== Large ribosomal subunit protein uL4c (LOC100790380), Glycine max ==

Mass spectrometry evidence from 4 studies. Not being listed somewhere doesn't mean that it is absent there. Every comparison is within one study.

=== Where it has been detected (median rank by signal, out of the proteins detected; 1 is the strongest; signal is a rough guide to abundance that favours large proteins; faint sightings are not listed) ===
alternative protein food — rank 970 of 4300 (1 study)
tofu — rank 620 of 1300 (1 study)
seed — rank 1100 of 3500 (1 study)
root — rank 2200 of 5500 (1 study)